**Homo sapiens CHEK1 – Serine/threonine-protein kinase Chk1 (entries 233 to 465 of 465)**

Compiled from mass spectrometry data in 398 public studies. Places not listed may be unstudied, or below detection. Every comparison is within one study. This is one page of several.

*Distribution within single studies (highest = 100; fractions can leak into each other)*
T47D cells 100, SUM149PT cells 98, CAL-51 cells 79, BT-20 cells 75, down to HCC1419 cells 37
induced pluripotent stem cells 100, embryoid bodies 73, foreskin fibroblasts 21
induced pluripotent stem cells 100, RKO cells 55, HT-29 cells 49
embryonic stem cells 100, embryoid bodies 61, foreskin fibroblasts 41
embryonic stem cells 100, embryoid bodies 48, foreskin fibroblasts 36
KG-1a cells 100, HEL92.1.7 cells 72, KG-1 cells 70, PLB-985 cells 59, down to MOLM-13 cells 12
induced pluripotent stem cells 100, iPSC-derived endothelial cells 7, HUVEC 4
Jurkat cells 100, HEK293T cells 72, CAL-33 cells 33, SK-N-AS cells 24
HCT116 cells 100, HEK293T cells 79, RPE1 cells 57, U2OS cells 45
HuH-1 cells 100, Hep3B cells 48, HLE cells 46, PLC/PRF/5 cells 43, down to SNU-182 cells 7
Jurkat cells 100, BLM cells 98, K562 cells 68, LPS141 cells 64, down to MCF7 cells 14
HPAC cells 100, PANC-1 cells 89, SW1990 cells 41, MIA PaCa-2 cells 33, down to AsPC-1 cells 18

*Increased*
primary B cells isolated from human peripheral blood and cultured; EBV infection (2 days) vs uninfected: 4.8x (n=3)
primary B cells isolated from human peripheral blood and cultured; EBV infection (4 days) vs uninfected: 23x (n=3)
primary B cells isolated from human peripheral blood and cultured; EBV infection (7 days) vs uninfected: 16x (n=3)
primary B cells isolated from human peripheral blood and cultured; EBV infection (14 days) vs uninfected: 12x (n=3)
primary B cells isolated from human peripheral blood and cultured; EBV infection (28 days) vs uninfected: 11x (n=3)
human HCT116 colorectal cancer cells; BRG1 knockout after 8 months vs early time point: 1.4x (n=2)
human HEK293T cells; MLN4924 (2 µM, 24 h) vs DMSO: 1.5x (n=3)
human HT-1080 cells; NCGC-6782 (1 µM, 24 h) vs DMSO: 1.7x (n=4)
human hTERT-RPE-1 cells synchronised with palbociclib; 6 h (S phase) vs 0 h after release from palbociclib arrest: 1.5x (n=2)
human hTERT-RPE-1 cells synchronised with palbociclib; 10 h (G2) vs 0 h after release from palbociclib arrest: 1.6x (n=2)
human hTERT-RPE-1 cells synchronised with palbociclib; 15 h (M/early G1) vs 0 h after release from palbociclib arrest: 1.6x (n=2)
day-12 induced neurons derived from human H9 embryonic stem cells; FAM134A/B/C, TEX264 and CCPG1 quintuple knockout vs wild type: 1.3x (n=3)
human induced pluripotent stem cells 201B7 vs human dermal fibroblasts HDF1388 in culture; iPSC 201B7 vs parental dermal fibroblasts: 8.1x (n=3)
small extracellular vesicles from the supernatant of human iPSC-derived astrocytes; JC polyomavirus infection (day 21) vs mock infection: quantified only in JCPyV D21 (n=4)
small extracellular vesicles from the supernatant of human iPSC-derived astrocytes; JC polyomavirus infection (day 28) vs mock infection: quantified only in JCPyV D28 (n=4)
human induced pluripotent stem cells differentiated into keratinocytes in culture; passage 0 vs day 17 of differentiation: 2.2x (n=5)
human K029A melanoma cells; chronic BRAF-inhibitor resistant vs parental, both DMSO-treated: 1.7x (n=3)
human K029A melanoma cells; pitavastatin plus GGPP vs pitavastatin alone, in BRAF-inhibitor resistant cells: 1.7x (n=3)
early-stage non-small cell lung cancer tumours; squamous cell carcinoma vs adenocarcinoma: 1.4x (n=32)
early-stage non-small cell lung cancer tumours; large cell carcinoma vs adenocarcinoma: 1.5x (n=22)
early-stage non-small cell lung cancer tumours; large cell neuroendocrine carcinoma vs adenocarcinoma: 2.5x (n=10)
IL-2 expanded human MAIT cells isolated from blood and cultured; stimulation (anti-CD3/CD28, IL-12, IL-18, 18 h) vs IL-2 only: 1.5x (n=4)
human MDA-MB-231 breast cancer cells vs human MCF-10A breast epithelial cells; MDA-MB-231 triple-negative breast cancer cells vs non-tumorigenic MCF-10A cells: 3.8x (n=9)
human PC3 prostate cancer cells vs human RWPE-1 benign prostate epithelial cells; PC3 prostate cancer cells vs benign RWPE-1 cells, both in MEM: 1.6x (n=3)
human RD embryonal rhabdomyosarcoma cells; STAU1 knockdown vs control: 1.7x (n=3)
human induced pluripotent stem cell-derived retinal pigment epithelium monolayers; 12 h after enzymatic dissociation vs undissociated monolayer: 1.9x (n=3)
human induced pluripotent stem cell-derived retinal pigment epithelium monolayers; 48 h after enzymatic dissociation vs undissociated monolayer: 2.3x (n=3)
human SK-N-BE2 neuroblastoma cells; VZV infection (22 h) vs uninfected: 1.5x (n=4)
human SK-N-BE2 neuroblastoma cells; VZV infection (30 h) vs uninfected: 1.6x (n=4)
human U251 glioblastoma cells; 10 µM ALGERNON (72 h) vs untreated: 1.6x (n=3)

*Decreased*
human 1BR3-hTERT immortalized fibroblasts; 6 Gy irradiation (48 h) vs untreated, in PBRM1 knockout cells: 4.2x (n=2)
human A375 melanoma cells; gemcitabine (20 nM, 24 h) vs untreated: 1.8x (n=3)
human A375 melanoma cells; vemurafenib (24 h) vs untreated: 3.3x (n=3)
human A375 melanoma cells; riboflavin-deficient vs 1 µM riboflavin medium, 144 h: 3.6x (n=5)
human A431 epidermoid carcinoma cells; gefitinib (48 h) vs untreated, both with control siRNA: 1.7x (n=3)
human A431 epidermoid carcinoma cells; gefitinib (48 h) vs untreated, both with BCL6 siRNA: 1.5x (n=3)
human A549 cells; PR8 wild-type influenza A virus infection vs mock: quantified only in mock (n=6)
human A549 lung adenocarcinoma cells pre-treated with interferon alpha; RTCB knockout vs non-targeting control, both pre-treated with interferon alpha: quantified only in NTC control (n=4)
human A549 lung epithelial cells; A. baumannii outer membrane vesicles (100 μg/ml, 3 h) vs PBS: 1.3x (n=5)
human A549 cells; influenza A virus infection (18 h) vs mock: 1.7x (n=3)
human A549-ACE2 cells; SARS-CoV-2 infection (24 h) vs mock: 2.1x (n=4)
human A549-ACE2 cells; tubercidin vs DMSO, SARS-CoV-2 infected: quantified only in SARS-CoV-2 DMSO (n=4)
human A673 Ewing sarcoma cells with doxycycline-inducible EWSR1-FLI1 shRNA; doxycycline-induced EWSR1-FLI1 knockdown vs untreated: 1.9x (n=3)
chromatin fraction of human BLaER1 cells; 24 h after induction vs uninduced, both DMSO vehicle: 1.7x (n=3)
human CHLA-25 Ewing sarcoma cells with doxycycline-inducible EWSR1-ERG shRNA; doxycycline-induced EWSR1-ERG knockdown vs untreated: 1.6x (n=3)
colorectal cancer patient-derived organoid cells expanded in culture; interferon gamma (600 ng/ml, 48 h) vs DMSO vehicle control: 3x (n=3)
10-week cortical organoids differentiated from human induced pluripotent stem cells vs human induced pluripotent stem cells (UCLiOO017-A-1 line); cortical organoids (IDMA medium) vs undifferentiated iPSCs: quantified only in iPSC (n=3)
human neural stem cells differentiated in culture for 14 days vs human neural stem cells in culture; 14 days of differentiation (PBS) vs undifferentiated: 2x (n=3)
embryoid bodies differentiated from human hi12 iPSCs vs human hi12 induced pluripotent stem cells; embryoid bodies vs iPSCs: 1.4x (n=3)
embryoid bodies differentiated from human H9 embryonic stem cells vs human H9 embryonic stem cells; embryoid body differentiation vs undifferentiated stem cells: 1.7x (n=3)
embryoid bodies differentiated from human HS980 embryonic stem cells vs human HS980 embryonic stem cells; embryoid body differentiation vs undifferentiated stem cells: 2.1x (n=3)
human EW-3 Ewing sarcoma cells with doxycycline-inducible EWSR1-ERG shRNA; doxycycline-induced EWSR1-ERG knockdown vs untreated: 1.6x (n=3)
patient-derived GNS166 glioma stem cells cultured as adherent neural stem cell cultures; 5 µM FRB44 vs untreated: 1.9x (n=4)
patient-derived GNS166 glioma stem cells cultured as adherent neural stem cell cultures; 5 µM FRB56 vs untreated: 2.2x (n=4)
human HCC827 lung adenocarcinoma cells; gefitinib-resistant HCC827/GR vs parental HCC827: 2.5x (n=3)
human HCCLM3 hepatocellular carcinoma cells; TGFB1 (10 ng/mL, 48 h) vs untreated: quantified only in untreated (n=3)
human HEK293 cells; BI03058451 (1 µM, 24 h) vs DMSO: 2.4x (n=3)
human HEK293 cells; cycloheximide (100 µg/ml, 24 h) vs DMSO: 1.9x (n=3)
human HEK293 cells; CC-885 (1 µM, 24 h) vs DMSO: 2.2x (n=3)
human HEK293 wild-type cells; hypoxia (1% O2, 1 week) vs normoxia (21% O2): 1.6x (n=3)
human HEK293T cells; chronic heat stress 39 °C for 4 days vs 37 °C, wild type: 1.6x (n=3)
human HEK293T cells; chronic heat stress 39 °C for 4 days vs 37 °C, Hsp90α knockout: 2x (n=3)
human HEK293T cells; chronic heat stress 39 °C for 1 day vs 37 °C, Hsp90β knockout: 1.6x (n=3)
human HEK293T cells; chronic heat stress 39 °C for 4 days vs 37 °C, Hsp90β knockout: 2x (n=3)
human HEK293T cells; cPDS vs untreated: 1.6x (n=5)
human HFFF-TERT telomerase-immortalised foreskin fibroblasts; MVA infection with cytosine arabinoside (18 h) vs mock-infected: 1.5x (n=2)
human HMC3 microglial cells; narciclasine (24 h) vs DMSO: 1.7x (n=3)
human HT-1080 fibrosarcoma cells; RSL3 vs vehicle (DMSO): 1.4x (n=3)
human HT29 colorectal cancer cells; PHD2 and GSTP1 double knockout vs control: 3.3x (n=3)
human Huh7 hepatoma cells; MERS-CoV infection (24 h) vs mock: 1.5x (n=3)
human Huh7.5 hepatoma cells transduced with lentivirus; Zika virus infection vs mock, in empty-vector control cells: quantified only in control mock (n=4)
NP-40-insoluble fraction of human IMR90 lung fibroblasts; replicative senescent vs proliferative: 2.4x (n=4)
NP-40-insoluble fraction of human IMR90 lung fibroblasts; replicative senescent vs proliferative, both ATP-supplemented: 2.4x (n=4)
NP-40-soluble fraction of human IMR90 lung fibroblasts; replicative senescent vs proliferative: 2.2x (n=4)
NP-40-soluble fraction of human IMR90 lung fibroblasts; replicative senescent vs proliferative, both ATP-supplemented: 2.2x (n=4)
total lysate of human IMR90 lung fibroblasts; replicative senescent vs proliferative: 2.4x (n=4)
proliferative early-passage human IMR90 lung fibroblasts; Inflachromene (5 days) vs untreated: 6.6x (n=3)
proliferative early-passage human IMR90 lung fibroblasts; serum starvation (0.01% FBS, 1 day) vs complete medium: 5.7x (n=3)
proliferative early-passage human IMR90 lung fibroblasts; hydrogen peroxide (2 h, lysed 24 h later) vs untreated: 3.2x (n=3)
human IMR90 lung fibroblasts; replicative senescence vs proliferative cells: 1.9x (n=4)
induced hepatocytes differentiated from human iPSCs in culture vs human induced pluripotent stem cells; induced hepatocytes vs iPSCs, both control: quantified only in iPSC control (n=5)
human hiPSC-derived Ngn2-induced neurons vs human hiPSCs; Ngn2-induced neurons (18 days) vs hiPSCs: 33x (n=2)
human iPSC-derived NGN2-induced glutamatergic neurons; differentiation time point 10 vs time point 1: 3.4x (n=2)
H9 human embryonic stem cells differentiating into induced neurons by NGN2 induction; day 1 vs day 0 of neuronal differentiation: 2x (n=2)
H9 human embryonic stem cells differentiating into induced neurons by NGN2 induction; day 2 vs day 0 of neuronal differentiation: 2.6x (n=2)
H9 human embryonic stem cells differentiating into induced neurons by NGN2 induction; day 4 vs day 0 of neuronal differentiation: 4.7x (n=2)
H9 human embryonic stem cells differentiating into induced neurons by NGN2 induction; day 6 vs day 0 of neuronal differentiation: 4.3x (n=2); this study has 3 more such comparisons
human iPSC-derived NGN2-induced glial-free excitatory neurons (igNeurons) differentiated from iPSCs; day 40 neurons vs undifferentiated iPSCs: quantified only in iPSC day 0 (n=3)
human iPSC-derived cells carrying doxycycline-inducible NGN2, cultured feeder-free; day 14 of neuronal induction vs undifferentiated iPSCs: 7.2x (n=3)
human iPSC-derived endothelial cells vs human induced pluripotent stem cells; iPSC-derived endothelial cells (day 21) vs undifferentiated iPSCs: 14x (n=3)
human induced pluripotent stem cells differentiated into keratinocytes in culture; day 17 of differentiation vs day 0: 7.4x (n=5)
human NGN3-inducible iPSC-derived neurons (NGN3m line) differentiated in culture; day 1 vs day 0 of doxycycline-induced NGN3 differentiation: 2x (n=3)
human NGN3-inducible iPSC-derived neurons (NGN3m line) differentiated in culture; day 3 vs day 0 of doxycycline-induced NGN3 differentiation: 3.6x (n=3)
human NGN3-inducible iPSC-derived neurons (NGN3m line) differentiated in culture; day 5 vs day 0 of doxycycline-induced NGN3 differentiation: quantified only in Day 0 (n=3)
human NGN3-inducible iPSC-derived neurons (NGN3m line) differentiated in culture; day 5 vs day 3 of doxycycline-induced NGN3 differentiation: quantified only in Day 3 (n=3)
human Ff-I01 iPSCs differentiated into hepatocyte-like cells in 2D culture; day 4 of differentiation vs day 0 iPSCs: 2.8x (n=2)
human Ff-I01 iPSCs differentiated into hepatocyte-like cells in 2D culture; day 7 of differentiation vs day 0 iPSCs: 2.6x (n=3)
human Ff-I01 iPSCs differentiated into hepatocyte-like cells in 2D culture; day 9 of differentiation vs day 0 iPSCs: 3x (n=3)
human Ff-I01 iPSCs differentiated into hepatocyte-like cells in 2D culture; day 11 of differentiation vs day 0 iPSCs: 5.9x (n=3); this study has 3 more such comparisons
human JeKo-1 mantle cell lymphoma cells with CRISPR activation; CTL019 CAR-T cells (3 days) vs no CAR-T cells, non-targeting control: 5.6x (n=3)
human K029A melanoma cells; pitavastatin (24 h) vs DMSO, in BRAF-inhibitor resistant cells: 1.7x (n=3)
chronically BRAF-inhibitor adapted human K029A melanoma cells; pitavastatin (24 h) vs DMSO, in LacZ-expressing cells: 1.4x (n=3)
human K562 cells with SNORD127 gene inactivated; PMA vs untreated, in SNORD127-inactivated cells: 2x (n=3)
human K562 cells with SNORD98 gene inactivated; PMA vs untreated, in SNORD98-inactivated cells: 1.7x (n=4)
human K562 cells with SNORD91A gene inactivated; PMA vs untreated, in SNORD91A-inactivated cells: 1.9x (n=4)
human K562 chronic myeloid leukemia cells and their imatinib-resistant derivative ImR; imatinib vs untreated in K562: 1.6x (n=4)
human KASUMI-10 acute lymphoblastic leukemia cells; triciribine (24 h) vs DMSO (24 h): 1.3x (n=4)
human LNCaP cells grown in charcoal-stripped serum medium; 10 nM R1881 vs ethanol vehicle: 2.3x (n=3)
human LNCaP cells; compound T (48 h) vs DMSO: quantified only in LNCaP DMSO (n=3)
human LUHMES cells differentiated towards neurons in culture; day 15 of differentiation vs day 0, wild type: quantified only in WT day 0 (n=3)
human MCF-7 breast cancer cells FACS-sorted from 3D spheroids; co-culture with neural progenitor cells vs spheroids alone: 1.4x (n=4)
human MDA-MB-231 breast cancer cells; CD44 siRNA knockdown vs control: 1.6x (n=3)
human MDA-MB-231 breast cancer cells; palbociclib (7 days) vs DMSO, in serum-containing medium: 3.3x (n=2)
human MDA-MB-231 breast cancer cells; palbociclib (7 days) vs DMSO, serum-free medium for the last 24 h: 2.8x (n=3)
human MDA-MB-231 breast cancer cells; WEHI-092 (6 h) vs DMSO: 1.5x (n=5)
human MDA-MB-231 triple-negative breast cancer cells; radioresistant vs parental (radiosensitive): 1.8x (n=3)
human MHH-ES-1 Ewing sarcoma cells with doxycycline-inducible EWSR1-FLI1 shRNA; doxycycline-induced EWSR1-FLI1 knockdown vs untreated: 4.3x (n=3)
human MM.1S multiple myeloma cells; palbociclib (24 h) vs DMSO: 2.6x (n=2)
human MM.1S multiple myeloma cells; YKL-06-102 (24 h) vs DMSO: 2.4x (n=2)
human MM1.S multiple myeloma cells; dexamethasone vs solvent control: 1.6x (n=4)
human MM1.S multiple myeloma cells; dexamethasone plus spironolactone 10 µM vs solvent control: 1.8x (n=4)
human MM.1S multiple myeloma cells; E14 (1 µM, 18 h) vs DMSO: 2.5x (n=4)
human MOLM-14 acute myeloid leukemia cells; 100 nM crenolanib vs DMSO control: 1.8x (n=3)
human MOLM-14 acute myeloid leukemia cells; crenolanib plus HPI-1 combination vs DMSO control: 2.6x (n=3)
human NCI-H1944 lung adenocarcinoma cells; IFN-γ (48 h) vs no IFN-γ, both with negative control siRNA: 1.8x (n=3)
human NCI-H1944 lung adenocarcinoma cells; IFN-γ (24 h) vs no IFN-γ, both with PTP4A1 siRNA: 1.6x (n=3)
human NCI-H1944 lung adenocarcinoma cells; IFN-γ (48 h) vs no IFN-γ, both with PTP4A1 siRNA: 2.8x (n=3)
human OMM2.5 uveal melanoma cells expressing Cas9 with a doxycycline-inducible CDS2 sgRNA; doxycycline-induced CDS2 knockout vs DMSO vehicle: 3.1x (n=3)
human PANC-1 pancreatic cancer cells; RMC-7977 (24 h) vs DMSO: 2.4x (n=3)
human PANC-1 pancreatic cancer cells; RMC-7977 (168 h) vs DMSO: 2.5x (n=3)
pancreatic cells differentiated in vitro from human embryonic stem cell line HUES8; day 59 duct-like organoids vs day 13 pancreatic progenitors: 1.8x (n=3)
human PaTu-8988T pancreatic cancer cells; 5 uM brequinar (24 h) vs DMSO: 1.6x (n=3)
human PC3 cells; compound T (48 h) vs DMSO: quantified only in PC3 DMSO (n=3)
human PC-3 prostate cancer cells; β-boswellic acid (50 µM, 48 h) vs untreated: 2.1x (n=3)
human RD-ES Ewing sarcoma cells with doxycycline-inducible EWSR1-FLI1 shRNA; doxycycline-induced EWSR1-FLI1 knockdown vs untreated: 3.7x (n=3)
human ReNcell neural stem cells differentiated into neurons; day 3 vs day 0 of neuronal induction, 2D culture: 9.4x (n=2)
human ReNcell neural stem cells differentiated into neurons; day 8 vs day 0 of neuronal induction, 2D culture: 7.8x (n=2)
human ReNcell neural stem cells differentiated into neurons; day 18 vs day 0 of neuronal induction, 2D culture: 4.9x (n=2)
human ReNcell neural stem cells differentiated into neurons; day 3 vs day 0 of neuronal induction, 3D culture: 3.7x (n=2); this study has 2 more such comparisons
human SH-SY5Y neuroblastoma cells; retinoic acid then retinoic acid plus TPA in 10% FBS for 6 days vs undifferentiated: 8x (n=3)
human SH-SY5Y neuroblastoma cells; retinoic acid then retinoic acid plus TPA in 3% FBS for 6 days vs undifferentiated: 2.2x (n=3)
human SH-SY5Y neuroblastoma cells; differentiation for 10 days vs undifferentiated, wild type: 6x (n=3)
human SK-ES-1 Ewing sarcoma cells with doxycycline-inducible EWSR1-FLI1 shRNA; doxycycline-induced EWSR1-FLI1 knockdown vs untreated: 1.7x (n=3)
human SK-MEL-2 melanoma cells; CDS2 knockout vs control sgRNA: 1.7x (n=4)
human pluripotent stem cells differentiating into cerebral organoids; 8 days vs 0 min of differentiation: 1.6x (n=4)
human SW1222 colorectal cancer cells; hypoxia vs normoxia, both at pH 7.4: 1.5x (n=3)
human SW1222 colorectal cancer cells; hypoxia vs normoxia, both at pH 6.4: 4.5x (n=3)
human SW1222 colorectal cancer cells; acidic pH 6.4 vs pH 7.4, both in hypoxia: 3.7x (n=3)
human SW620 colorectal adenocarcinoma cells vs human SW480 colorectal adenocarcinoma cells; SW620 vs SW480 cells: 1.4x (n=3)
intact dorsal forebrain-enriched telencephalic organoids grown from human H9 embryonic stem cells; day 60 vs day 40: 1.3x (n=3)
PMA-differentiated human THP-1 macrophages; MVA infection (12 h) vs mock-infected (12 h): 1.6x (n=2)
PMA-differentiated human THP-1 macrophages; MVA infection with cytosine arabinoside (12 h) vs mock-infected (12 h): 1.7x (n=2)
human naive pluripotent stem cells differentiated in 2D culture toward trophectoderm; 2% DMSO vs N2B27 medium without DMSO: 2.2x
human U1 promonocytic cells latently infected with HIV-1; DON vs untreated: 1.5x (n=3)
human U1 promonocytic cells latently infected with HIV-1; DON plus prostratin vs untreated: 1.6x (n=3)
human U2OS osteosarcoma cells; Nutlin-3a (24 h) vs DMSO, in parental cells: 3.7x (n=10)
human U2OS osteosarcoma cells; Nutlin-3a (24 h) vs DMSO, in RFX7 knock-out cells: 2.9x (n=10)
human U937 promonocytic cells; DON vs untreated: 1.5x (n=3)
human U937 promonocytic cells; DON plus prostratin vs untreated: 1.6x (n=3)
human UM-Chor1 chordoma cells expressing Cas9; TBXT-inhibiting DARPin D4 vs control DARPin E3_5, both with IGFBP3 knockout: quantified only in IGFBP3 KO (n=3)
human VL-17A cells (HepG2 derivative overexpressing alcohol dehydrogenase and CYP2E1); 100 mM ethanol for 48 h vs untreated: 1.9x (n=5)

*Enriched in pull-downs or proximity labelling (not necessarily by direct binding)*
anti-FLAG pull-downs from human 293FT cells; FLAG-SPSB1 pull-down vs empty vector pull-down: 9.8x (n=4)
glutathione-Sepharose pull-downs from human 293T cell lysate; GST-Spike tail (1237-1273) pull-down vs GST alone: 18x (n=3)
streptavidin pull-downs of mitochondrial fractions from human cultured cells expressing TurboID (BF) fusions; NDUFA9 pull-down vs mitochondrial-targeted control, empty vector, DMSO: 2.1x (n=3)
streptavidin pull-downs of biotinylated proteins from human HEK293T cells expressing miniTurbo fusions; MAFG miniTurbo pull-down (DMSO) vs NLS-miniTurbo control: 8.5x (n=2)
anti-FLAG pull-downs from human HEK293T cells; NUDT5-3xFlag pull-down vs untagged control pull-down: 3.5x (n=3, technical repeats)
anti-FLAG pull-downs from human HEK293T cells; NUDT5 Y74F-3xFlag pull-down vs untagged control pull-down: 5.3x (n=3, technical repeats)
StcE E447D mucin pull-downs from human K562 leukemia cell lysate vs human K562 leukemia cell lysate; StcE E447D pull-down vs unenriched lysate: 18x (n=3)
anti-GFP pull-downs from human U2OS cells; GFP-VPS4a pull-down vs GFP control pull-down: quantified only in VPS4a bait (n=3)

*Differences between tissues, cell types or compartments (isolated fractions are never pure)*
Homo sapiens A549 cells; late vs early endosomes, infected without amphotericin B: 1.7x higher (n=3)
Homo sapiens; fibroblasts vs iPSCs: 4.3x lower (n=3)
Homo sapiens; foreskin fibroblasts vs H9 embryonic stem cells: 2.4x lower (n=3)
Homo sapiens; foreskin fibroblasts vs HS980 embryonic stem cells: 2.7x lower (n=3)
Homo sapiens; HCT116 vs HCT15 cells, both with BSA vehicle: 1.6x higher (n=6)
Homo sapiens; HepG2 cells vs PH5CH hepatocytes: 1.9x higher (n=3)
Homo sapiens; HLE cells vs PH5CH hepatocytes: 3x higher (n=3)
Homo sapiens; HT-29 cells vs iPSCs: 2x lower (n=3)
Homo sapiens; HUVECs vs iPSCs: 17x lower (n=3)
Homo sapiens; RKO cells vs iPSCs: 1.8x lower (n=3)

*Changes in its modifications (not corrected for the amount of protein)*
S280 phosphorylation (O14757): human ACHN kidney cancer cells with scrambled shRNA; ionizing irradiation vs not irradiated, scrambled shRNA: 4x lower (n=4)
S280 phosphorylation (O14757): human BT-474 cells; 10% serum (10 min) vs untreated: 2.1x higher (n=4)
S280 phosphorylation (O14757): human cardiac myocytes (HCM) in culture; 10% serum (10 min) vs untreated: 4.9x higher (n=4)
S280 phosphorylation (O14757): human DLD-1 cells; 10% serum (10 min) vs untreated: 4.9x higher (n=4)
S280 phosphorylation (O14757): human NCI-H358 lung cancer cells; MRTX1257 (24 h) vs DMSO: 2.9x lower (n=4)
S280 phosphorylation (O14757): human HaCaT cells; 10% serum (10 min) vs untreated: 5.6x higher (n=4)
S280 phosphorylation (O14757): human HepG2 cells; 10% serum (10 min) vs untreated: 4.2x higher (n=4)
S280 phosphorylation (O14757): human ML-1 cells; 10% serum (10 min) vs untreated: 3.5x higher (n=4)
S280 phosphorylation (O14757): human PANC-1 pancreatic carcinoma cells; vvDD-IL2 vaccinia virus infection vs mock: 1.5x higher (n=4)
S280 phosphorylation (O14757): human retinal pigment epithelial cells; okadaic acid vs untreated: 4x higher (n=3)
S280 phosphorylation (O14757): human pluripotent stem cells differentiating into cerebral organoids; 4 days vs 0 min of differentiation: 1.6x lower (n=4)
S280 phosphorylation (O14757): human pluripotent stem cells differentiating into cerebral organoids; 8 days vs 0 min of differentiation: 2.1x lower (n=4)
S280 phosphorylation (O14757): human SU-DHL-4 cells; additional 10% serum (10 min) vs untreated: 1.5x higher (n=4)
S280 phosphorylation (O14757): human SW-480 colorectal adenocarcinoma cells; LB-100 (4 µM, 12 h) vs untreated: 3.6x higher (n=4)
S280 phosphorylation (O14757): human SW837 colorectal cancer cells; MRTX1257 (24 h) vs DMSO: 1.4x lower (n=4)
S286 phosphorylation (O14757): human BL-2 Burkitt lymphoma cells; 30 min anti-IgM stimulation vs unstimulated, both with DMSO solvent: 1.5x lower (n=2)
S286 phosphorylation (O14757): human MIA PaCa-2 pancreatic cancer cells; MRTX1257 (24 h) vs DMSO: 1.4x lower (n=4)
S286 phosphorylation (O14757): human ML-1 cells; 10% serum (10 min) vs untreated: 9.6x higher (n=4)
S286 phosphorylation (O14757): human retinal pigment epithelial cells; okadaic acid vs untreated: 4.9x higher (n=3)
S286 phosphorylation (O14757): human pluripotent stem cells differentiating into cerebral organoids; 4 days vs 0 min of differentiation: 1.6x lower (n=4)
S286 phosphorylation (O14757): human pluripotent stem cells differentiating into cerebral organoids; 8 days vs 0 min of differentiation: 2x lower (n=4)
S286 phosphorylation (O14757): human SW837 colorectal cancer cells; MRTX1257 (24 h) vs DMSO: 1.3x lower (n=4)
S296 phosphorylation (O14757): human U2OS osteosarcoma cells; ionizing irradiation vs untreated, urea lysis: 2.9x higher (n=3)
S296 phosphorylation (O14757): human U2OS osteosarcoma cells; ionizing irradiation vs untreated, RNA-Bee lysis: 3.6x higher (n=3)
S301 phosphorylation (O14757): human BL-2 Burkitt lymphoma cells; 30 min anti-IgM stimulation vs unstimulated, both with DMSO solvent: 1.3x lower (n=2)
S301 phosphorylation (O14757): human NCI-H358 lung cancer cells; MRTX1257 (24 h) vs DMSO: 1.3x lower (n=4)
S301 phosphorylation (O14757): human pluripotent stem cells differentiating into cerebral organoids; 8 days vs 0 min of differentiation: 1.3x lower (n=4)
S317 phosphorylation (O14757): human 59M ovarian cancer cells; carboplatin vs untreated, control siRNA: 3.1x higher (n=4)
S317 phosphorylation (O14757): human 59M ovarian cancer cells; CT45 siRNA vs control siRNA, carboplatin: 1.8x lower (n=4)
S317 phosphorylation (O14757): human NCI-H358 lung cancer cells; MRTX1257 (24 h) vs DMSO: 1.4x lower (n=4)
S317 phosphorylation (O14757): human HaCaT cells; 10% serum (10 min) vs untreated: 14x higher (n=4)
S317 phosphorylation (O14757): human liver cancer cells; PIM3 overexpression vs control: 1.9x higher (n=3)
S317 phosphorylation (O14757): human PANC-1 pancreatic carcinoma cells; vvDD-IL2 vaccinia virus infection vs mock: 1.6x higher (n=4)
S317 phosphorylation (O14757): human SW837 colorectal cancer cells; MRTX1257 (24 h) vs DMSO: 1.4x lower (n=4)
S317 phosphorylation (O14757): human SW837 colorectal cancer cells; MRTX1257 (72 h) vs DMSO: 1.6x lower (n=4)
S331 phosphorylation (O14757): human BL-2 Burkitt lymphoma cells; 30 min anti-IgM stimulation vs unstimulated, both with DMSO solvent: 1.6x higher (n=2)
S331 phosphorylation (O14757): human NCI-H358 lung cancer cells; MRTX1257 (24 h) vs DMSO: 1.3x lower (n=4)
S331 phosphorylation (O14757): human MIA PaCa-2 pancreatic cancer cells; MRTX1257 (24 h) vs DMSO: 1.7x lower (n=4)
S331 phosphorylation (J3KN87): human RPE-1 retinal pigment epithelial cells; DYRK1A(WT)-SFB overexpression vs parental: 2.1x lower (n=4)
S331 phosphorylation (J3KN87): human RPE-1 retinal pigment epithelial cells; kinase-dead DYRK1A(K188R)-SFB vs wild-type DYRK1A-SFB overexpression: 2.4x higher (n=4)
T382 phosphorylation (O14757): human SW-480 colorectal adenocarcinoma cells; LB-100 (4 µM, 12 h) vs untreated: 2.1x higher (n=4)